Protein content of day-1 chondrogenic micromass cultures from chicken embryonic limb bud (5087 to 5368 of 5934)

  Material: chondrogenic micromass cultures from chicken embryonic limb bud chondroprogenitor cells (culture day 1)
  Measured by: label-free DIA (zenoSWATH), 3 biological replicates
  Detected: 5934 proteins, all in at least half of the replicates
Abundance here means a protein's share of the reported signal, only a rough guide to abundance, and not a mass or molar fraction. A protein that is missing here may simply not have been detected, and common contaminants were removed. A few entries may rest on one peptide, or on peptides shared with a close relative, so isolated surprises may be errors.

Uncharacterized protein (A0A3Q2TS89): 10 ppm; Uncharacterized protein (PAWR): 10 ppm; Zinc transporter 6 (SLC30A6): 10 ppm; EAF domain-containing protein (EAF1): 10 ppm; Protein-serine/threonine phosphatase (CTDSPL): 10 ppm; Zinc transporter 5 (SLC30A5): 10 ppm; DNA polymerase subunit gamma-2, mitochondrial (POLG2): 10 ppm; Poly(A)-specific ribonuclease (CNOT8): 10 ppm; Uncharacterized protein (RBPJ): 10 ppm; BCL9 domain-containing protein (BCL9L): 10 ppm; C3H1-type domain-containing protein (HELZ): 10 ppm; RNA polymerase II subunit B1 CTD phosphatase RPAP2 homolog (RPAP2): 10 ppm; Ubiquitin-like protein (UBL3): 10 ppm; Adenylate kinase isoenzyme 6 (AK6): 10 ppm; PDZ domain-containing protein (SYNJ2BP): 10 ppm; BHLH domain-containing protein (MGA): 10 ppm; Uncharacterized protein (A0A3Q3AKJ5): 10 ppm; Uncharacterized protein (CPNE2): 10 ppm; Neuronal calcium sensor 1 (NCS1): 10 ppm; Fanconi anemia group D2 protein (FANCD2): 9.9 ppm; SAND domain-containing protein (GMEB1): 9.9 ppm; ETS domain-containing protein (ELF2): 9.9 ppm; Uncharacterized protein (DENND5A): 9.9 ppm; Uncharacterized protein (APBA3): 9.9 ppm; B30.2/SPRY domain-containing protein (FBXO45): 9.9 ppm; Uncharacterized protein (NTAN1): 9.9 ppm; Uncharacterized protein (GLCCI1): 9.9 ppm; Uncharacterized protein (ZCCHC6): 9.9 ppm.
Uncharacterized protein (E1C4H3): 9.9 ppm; CARD_2 domain-containing protein (MAVS): 9.9 ppm; Cystatin domain-containing protein (CST3): 9.9 ppm; SET domain-containing protein (PRDM11): 9.9 ppm; Transcription initiation factor TFIID subunit 3 (TAF3): 9.8 ppm; Phosphatidylinositol-3,4-bisphosphate 4-phosphatase (INPP4B): 9.8 ppm; GPI mannosyltransferase 1 (PIGM): 9.8 ppm; Palmitoyltransferase (ZDHHC3): 9.8 ppm; Glyco_18 domain-containing protein (CTBS): 9.8 ppm; Letm1 RBD domain-containing protein (LOC107049895): 9.8 ppm; Tetraspanin (TSPAN7): 9.8 ppm; E3 ubiquitin-protein ligase Midline-1 (MID1): 9.8 ppm; Rho-GAP domain-containing protein (ARHGAP40): 9.8 ppm; GATA zinc finger domain-containing protein 1 (GATAD1): 9.8 ppm; Monocarboxylate transporter 4 (SLC16A3): 9.8 ppm; Uncharacterized protein (SLC25A30): 9.8 ppm; Chromo domain-containing protein (CBX6): 9.8 ppm; COMM domain-containing protein 3 (COMMD3): 9.8 ppm; GDP-D-glucose phosphorylase 1 (GDPGP1): 9.8 ppm; TPR_REGION domain-containing protein (RCJMB04_19o2): 9.7 ppm; Dynein light chain (DYL1): 9.7 ppm; Uncharacterized protein (GSE1): 9.7 ppm; CARD domain-containing protein (CARD19): 9.7 ppm; CobW C-terminal domain-containing protein (CBWD1): 9.7 ppm; Uncharacterized protein (CDC45): 9.7 ppm; Pannexin_like domain-containing protein (LRRC8C): 9.7 ppm; C3H1-type domain-containing protein (RCJMB04_9i12): 9.7 ppm; MHCY region zinc finger protein 2 (LOC101747443): 9.7 ppm.
U1-type domain-containing protein (SCAPER): 9.7 ppm; WH1 domain-containing protein (HOMER1): 9.7 ppm; Uncharacterized protein (CASP9): 9.7 ppm; Uncharacterized protein (TRPC7): 9.7 ppm; Uncharacterized protein (PRKAR1B): 9.7 ppm; Cyclin-A2 (CCNA2): 9.6 ppm; WD_REPEATS_REGION domain-containing protein (RCJMB04_8n22): 9.6 ppm; Uncharacterized protein (MYO1D): 9.6 ppm; Zinc finger ZZ-type and EF-hand domain containing 1 (A0A3Q2U580): 9.6 ppm; Uncharacterized protein (ARHGAP21): 9.6 ppm; Uncharacterized protein (SIPA1L1): 9.6 ppm; Urea transporter (SLC14A2): 9.6 ppm; Macrophage migration inhibitory factor (Q7T0B7): 9.6 ppm; Homeobox domain-containing protein (DLX2): 9.6 ppm; ATP-binding domain-containing protein 4 (DPH6): 9.6 ppm; MIT domain-containing protein (MITD1): 9.6 ppm; Uncharacterized protein (A0A3Q2UHP0): 9.6 ppm; Uncharacterized protein (POLR3D): 9.5 ppm; Uncharacterized protein (CYP26B1): 9.5 ppm; Uncharacterized protein (INPP5F): 9.5 ppm; Uncharacterized protein (NMI): 9.5 ppm; Protein SCAI (SCAI): 9.5 ppm; Selenoprotein K (SELENOK): 9.5 ppm; Pyridoxal 5'-phosphate synthase (PNPO): 9.5 ppm; Elongator complex protein 6 (ELP6): 9.5 ppm; Fork-head domain-containing protein (FKHR): 9.5 ppm; Uncharacterized protein (KIAA1524): 9.5 ppm; Tumor necrosis factor alpha converting enzyme (ADAM17): 9.5 ppm.
Uncharacterized protein (SLC15A4): 9.5 ppm; Uncharacterized protein (WDR6): 9.5 ppm; Uncharacterized protein (B9D1): 9.5 ppm; AT-hook DNA binding motif containing 1 (A0A3Q2U3Z5): 9.5 ppm; E3 ubiquitin-protein ligase (UBR1): 9.5 ppm; Cytochrome P450 family 7 subfamily B member 1 (A0A1D5NYP5): 9.5 ppm; Uncharacterized protein (ENTPD6): 9.5 ppm; Serine/threonine-protein phosphatase 6 regulatory ankyrin repeat subunit C (ANKRD52): 9.5 ppm; Calpain catalytic domain-containing protein (CAPN7): 9.5 ppm; ERCC4 domain-containing protein (ERCC4): 9.4 ppm; tRNA dimethylallyltransferase (TRIT1): 9.4 ppm; COMM domain-containing protein (COMMD10): 9.4 ppm; Ubiquitin-like modifier activating enzyme 7 (V9GW30): 9.4 ppm; WD_REPEATS_REGION domain-containing protein (IFT140): 9.4 ppm; BHLH domain-containing protein (SREBF2): 9.4 ppm; Uncharacterized protein (ADGRL3): 9.4 ppm; Uncharacterized protein (GTF2H1): 9.4 ppm; Uncharacterized protein (F1NPS8): 9.4 ppm; Polypeptide N-acetylgalactosaminyltransferase (GALNT7): 9.4 ppm; Uncharacterized protein (LOC420374): 9.4 ppm; Catechol O-methyltransferase (COMT): 9.4 ppm; Uncharacterized protein (TOPBP1): 9.4 ppm; Diacylglycerol kinase (DGKA): 9.4 ppm; Uncharacterized protein (PTPN13): 9.3 ppm; MFS domain-containing protein (SLC2A14): 9.3 ppm; Uncharacterized protein (ZNF644): 9.3 ppm; Uncharacterized protein (SMG7): 9.3 ppm; Uncharacterized protein (CAAP1): 9.3 ppm.
TNF receptor-associated factor (TRAF6): 9.3 ppm; WD repeat domain 13 (A0A1L1RPR3): 9.3 ppm; WD_REPEATS_REGION domain-containing protein (DYNC1I2): 9.3 ppm; Proto-oncogene c-Jun (JUN): 9.3 ppm; Fork-head domain-containing protein (FOXP2): 9.3 ppm; Uncharacterized protein (DCTN3): 9.2 ppm; Protein-S-isoprenylcysteine O-methyltransferase (ICMT): 9.2 ppm; Uncharacterized protein (BIRC5): 9.2 ppm; TRAMP-like complex RNA-binding factor ZCCHC8 (ZCCHC8): 9.2 ppm; PX domain-containing protein (HS1BP3): 9.2 ppm; Protein kinase domain-containing protein (MAP2K5): 9.2 ppm; Uncharacterized protein (RABL2A): 9.2 ppm; Palmitoyltransferase (ZDHHC6): 9.2 ppm; RanBP2-type domain-containing protein (LOC107051192): 9.2 ppm; FCS-type domain-containing protein (MBTD1): 9.2 ppm; Mu-adaptin-related protein 1 (mu-ARP1): 9.2 ppm; KAT8 regulatory NSL complex subunit 2 (KANSL2): 9.2 ppm; Uncharacterized protein (CLN5): 9.2 ppm; Uncharacterized protein (RP1): 9.2 ppm; Syndetin (VPS50): 9.2 ppm; Peptidylprolyl isomerase (FKBP14): 9.2 ppm; Stonin-1 (STON1): 9.2 ppm; Collagen IV NC1 domain-containing protein (COL4A2): 9.2 ppm; Uncharacterized protein (FAM171A1): 9.1 ppm; Uncharacterized protein (BBS9): 9.1 ppm; Arrestin_C domain-containing protein (ARRDC1): 9.1 ppm; LisH domain-containing protein ARMC9 (ARMC9): 9.1 ppm; Pilt domain-containing protein (TJAP1): 9.1 ppm.
RRM domain-containing protein (RALY): 9.1 ppm; Uncharacterized protein (TTC21B): 9.1 ppm; Uncharacterized protein (TRPS1): 9.1 ppm; RING-type E3 ubiquitin transferase RAD18 (RAD18): 9.1 ppm; Uncharacterized protein (ARHGEF11): 9.1 ppm; p37NB protein (P37NB): 9.1 ppm; Ribosomal_L7Ae domain-containing protein (GADD45B): 9.1 ppm; Nuclear receptor coactivator (NCOA2): 9.1 ppm; Sodium-coupled neutral amino acid transporter 2 (SLC38A2): 9.1 ppm; Ess-2 splicing factor homolog (E1C0J8): 9.1 ppm; V-SNARE coiled-coil homology domain-containing protein (STXBP6): 9.1 ppm; Uncharacterized protein (VAV2): 9 ppm; Uncharacterized protein (GDAP1L1): 9 ppm; Uncharacterized protein (CD109): 9 ppm; Lipoprotein lipase (LPL): 9 ppm; B30.2/SPRY domain-containing protein (RNF123): 9 ppm; Uncharacterized protein (RERG): 9 ppm; Uncharacterized protein (APC): 9 ppm; Uncharacterized protein (PNPLA7): 9 ppm; FYVE-type domain-containing protein (RCJMB04_7o7): 9 ppm; HDAC_interact domain-containing protein (SIN3B): 9 ppm; C1q domain-containing protein (C1QTNF3): 8.9 ppm; Mitogen-activated protein kinase kinase kinase (MAP3K5): 8.9 ppm; Transmembrane protein 131 (RCJMB04_17n23): 8.9 ppm; Uncharacterized protein (BCR): 8.9 ppm; [Histone H3]-trimethyl-L-lysine(9) demethylase (KDM4B): 8.9 ppm; Beta-2-microglobulin (B-F-S-b2m01): 8.8 ppm; Gamma-glutamylcyclotransferase (GGCT): 8.8 ppm.
Oxysterol 7alpha-hydroxylase (CYP7B1): 8.8 ppm; Bromodomain adjacent to zinc finger domain protein 2B (BAZ2B): 8.8 ppm; Thiamine pyrophosphokinase (TPK1): 8.8 ppm; Checkpoint with forkhead and RING finger domains protein (CHFR): 8.8 ppm; Phosphatidylinositol-4,5-bisphosphate 4-phosphatase (TMEM55A): 8.8 ppm; G-patch domain-containing protein (GPATCH1): 8.8 ppm; PARP4: 8.8 ppm; Structural maintenance of chromosomes protein 5 (SMC5): 8.8 ppm; Folliculin (FLCN): 8.8 ppm; Uncharacterized protein (BOD1L1): 8.8 ppm; Uncharacterized protein (XPR1): 8.7 ppm; Transcription factor max-like protein X (Mlx): 8.7 ppm; Uncharacterized protein (PIAS2): 8.7 ppm; Uncharacterized protein (DST): 8.7 ppm; Rho-GAP domain-containing protein (ARHGAP28): 8.7 ppm; Coenzyme A synthase (R4GL80): 8.7 ppm; PlsC domain-containing protein (AGPAT4): 8.7 ppm; Uncharacterized protein (CANT1): 8.7 ppm; Uncharacterized protein (LOC107053353): 8.7 ppm; Uncharacterized protein (A0A3Q3AVA4): 8.6 ppm; Peroxin-1 (PEX1): 8.6 ppm; Uncharacterized protein (DCHS1): 8.6 ppm; Uncharacterized protein (A0A3Q2UDF5): 8.6 ppm; WD_REPEATS_REGION domain-containing protein (WDR20): 8.6 ppm; Uncharacterized protein (PDSS2): 8.6 ppm; Uncharacterized protein (B4GALT4): 8.6 ppm; F-box domain-containing protein (FBXO11): 8.6 ppm; Gamma-glutamylaminecyclotransferase (GGACT): 8.6 ppm.
USP domain-containing protein (USP25): 8.6 ppm; DAO domain-containing protein (L2HGDH): 8.6 ppm; Uncharacterized protein (A0A3Q2U057): 8.6 ppm; Lysyl oxidase homolog (LOXL3): 8.6 ppm; TPR_REGION domain-containing protein (TTC13): 8.6 ppm; Uncharacterized protein (FAM151B): 8.6 ppm; Uncharacterized protein (ZFAND1): 8.6 ppm; Amine oxidase (AOC3): 8.6 ppm; Uncharacterized protein (H9L332): 8.6 ppm; Forkhead box protein P1 (FOXP1): 8.6 ppm; CDH3 (CDH3): 8.5 ppm; Uncharacterized protein (LOC107050371): 8.5 ppm; C2H2-type domain-containing protein (ZNF277): 8.5 ppm; Troponin T, fast skeletal muscle isoforms (TNNT3): 8.5 ppm; Protein pelota homolog (PELO): 8.5 ppm; Glyco_18 domain-containing protein (CHID1): 8.5 ppm; Uncharacterized protein (PIGQ): 8.5 ppm; Protection of telomeres protein 1 (POT1): 8.5 ppm; Uncharacterized protein (ZYG11A): 8.5 ppm; Uncharacterized protein (LOC107051359): 8.5 ppm; E3 ubiquitin-protein ligase (NEDD4): 8.5 ppm; Transmembrane protein 104 (TMEM104): 8.5 ppm; Uncharacterized protein (TRANK1): 8.5 ppm; WD_REPEATS_REGION domain-containing protein (DPH7): 8.4 ppm; Myosin motor domain-containing protein (MYO19): 8.4 ppm; BTB domain-containing protein (SHKBP1): 8.4 ppm; Uncharacterized protein (A0A1D5PMH2): 8.4 ppm; RNA helicase (DDX55): 8.4 ppm.
Uncharacterized protein (BOLA3): 8.4 ppm; Uncharacterized protein (NEMP1): 8.4 ppm; SF4 helicase domain-containing protein (C10orf2): 8.4 ppm; DNA-directed RNA polymerase III subunit RPC3 (LOC112530289): 8.4 ppm; F-box domain-containing protein (RCJMB04_2m7): 8.4 ppm; DMAP_binding domain-containing protein (DIP2C): 8.4 ppm; Beta-sarcoglycan (SGCB): 8.4 ppm; Uncharacterized protein (KIN): 8.4 ppm; NAC-A/B domain-containing protein (NACAD): 8.4 ppm; MFS domain-containing protein (SLC17A5): 8.4 ppm; Sulfotransferase (CHST6): 8.4 ppm; Homeobox domain-containing protein (MEIS1): 8.3 ppm; Trafficking protein particle complex subunit 2 (TRAPPC2): 8.3 ppm; G-patch domain-containing protein (GPKOW): 8.3 ppm; Uncharacterized protein (RIN3): 8.3 ppm; Uncharacterized protein (CAPN15): 8.3 ppm; Uncharacterized protein (CYP1B1): 8.3 ppm; ESCRT-I complex subunit MVB12A (MVB12A): 8.3 ppm; T-box transcription factor TBX3 (TBX2): 8.3 ppm; Mannosyl-glycoprotein endo-beta-N-acetylglucosaminidase (C1QTNF1): 8.3 ppm; Uncharacterized protein (TAX1BP1): 8.3 ppm; Glycine N-acyltransferase-like protein (LOC107049269): 8.3 ppm; G-patch domain-containing protein (PINX1): 8.3 ppm; Uncharacterized protein (ARHGEF12): 8.3 ppm; Hexosyltransferase (CSGALNACT2): 8.3 ppm; Homeobox domain-containing protein (PBX3): 8.2 ppm; V-type proton ATPase subunit a (a3): 8.2 ppm; Uncharacterized protein (LOC423222): 8.2 ppm.
tRNA (guanine(10)-N2)-methyltransferase homolog (TRMT11): 8.2 ppm; Uncharacterized protein (OPHN1): 8.2 ppm; Uncharacterized protein (PCDHGA2): 8.2 ppm; Uncharacterized protein (DAB2IP): 8.2 ppm; Aprataxin (APTX): 8.2 ppm; Uncharacterized protein (NFX1): 8.2 ppm; Uncharacterized protein (ARNT): 8.2 ppm; Mitochondrial GTPase 1 (MTG1): 8.2 ppm; Receptor protein-tyrosine kinase (EPHA3): 8.2 ppm; Alpha-mannosidase (MAN2A2): 8.2 ppm; Chromatin-remodeling ATPase INO80 (INO80): 8.2 ppm; FYVE-type domain-containing protein (ZFYVE21): 8.2 ppm; Heart- and neural crest derivatives-expressed protein 2 (HAND2): 8.1 ppm; Dynamin-1-like protein (DNM1L): 8.1 ppm; RGS domain-containing protein (AKAP10): 8.1 ppm; Endonuclease/exonuclease/phosphatase family domain-containing protein 1 (EEPD1): 8.1 ppm; Uncharacterized protein (FRYL): 8.1 ppm; Homeobox domain-containing protein (MEOX2): 8.1 ppm; Uncharacterized protein (PIAS1): 8.1 ppm; Very-long-chain (3R)-3-hydroxyacyl-CoA dehydratase (HACD2): 8.1 ppm; Gal_mutarotas_2 domain-containing protein (GANC): 8.1 ppm; HpcH_HpaI domain-containing protein (CLYBL): 8.1 ppm; Ribosomal protein S6 kinase (RPS6KA5): 8.1 ppm; Uncharacterized protein (ASB3): 8.1 ppm; Peptidase_M28 domain-containing protein (ERMP1): 8.1 ppm; Fibronectin type-III domain-containing protein 3a (FNDC3A): 8.1 ppm; Cytoplasmic FMR1-interacting protein (CYFIP2): 8 ppm; Uncharacterized protein (PHRF1): 8 ppm.
Uncharacterized protein (CCDC85A): 8 ppm; IMP2-like protein (IMMP2L): 8 ppm.